# UV-crosslinked versus non-crosslinked mRNA interactome capture from nuclear fractions of arsenite-treated human HuH7 cells

Human HuH7 hepatoma cells were exposed to 100 µM sodium arsenite for 1 h, an oxidative stress that triggers eIF2α phosphorylation, a halt in translation initiation and formation of stress granules. The cells were then UV-irradiated at 253 nm to crosslink proteins to RNA, or not, and nuclear fractions were subjected to enhanced RNA interactome capture (eRIC) with locked-nucleic-acid oligo(dT) beads. Non-crosslinked captures define the background, so proteins enriched after irradiation are those bound to polyadenylated RNA in stressed nuclei.

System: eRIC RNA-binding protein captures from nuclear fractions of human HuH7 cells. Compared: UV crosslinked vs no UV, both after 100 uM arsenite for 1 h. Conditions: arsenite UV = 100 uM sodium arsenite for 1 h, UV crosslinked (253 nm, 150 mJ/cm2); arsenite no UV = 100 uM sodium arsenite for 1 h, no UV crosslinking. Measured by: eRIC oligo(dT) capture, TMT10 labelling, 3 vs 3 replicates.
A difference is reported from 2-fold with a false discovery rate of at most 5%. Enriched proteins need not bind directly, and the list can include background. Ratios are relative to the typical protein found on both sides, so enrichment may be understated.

Of 454 proteins compared, 23 were enriched.

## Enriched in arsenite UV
gene name,accession,fold change,consistent replicates,q
TAF15,Q92804,6.8x,3/3,0.04
HNRNPDL,O14979,6.2x,3/3,0.05
HNRNPD,Q14103,5.8x,3/3,0.04
HNRNPA2B1,P22626,5x,3/3,0.04
HNRNPAB,Q99729,5x,3/3,0.04
SYNCRIP,O60506,4.7x,3/3,0.04
API5,Q9BZZ5,4.4x,3/3,0.04
CIRBP,Q14011,4.4x,3/3,0.05
KHDRBS1,Q07666,4.2x,3/3,0.05
HNRNPA1,P09651,4.1x,3/3,0.04
HNRNPR,O43390,4.1x,3/3,0.04
PABPN1,Q86U42,4x,3/3,0.05
CSTF2,E7EWR4,3.8x,3/3,0.04
HNRNPH1,D6RAM1,3.8x,3/3,0.05
HNRNPM,M0QZM1,3.4x,3/3,0.04
PTBP2,Q9UKA9,3.4x,3/3,0.04
DDX17,Q92841,3.4x,3/3,0.05
SRSF3,P84103,3.3x,3/3,0.04
PUF60,Q9UHX1,3.3x,3/3,0.05
HNRNPA3,P51991,3.2x,3/3,0.05
EIF4H,Q15056,2.9x,3/3,0.05
EIF4B,E7EX17,2.7x,3/3,0.05
HNRNPK,P61978,2.7x,3/3,0.05

Enriched proteins are dominated by hnRNPs (D, DL, A/B, A1, A2/B1, A3, H1, K, M, Q, R), together with TAF15, PABPN1, CSTF2, the splicing factors SRSF3 and PUF60, and KHDRBS1 (Sam68). The translation initiation factors EIF4B and EIF4H also appear, which may reflect carryover of cytoplasmic material into the crude nuclear pellet.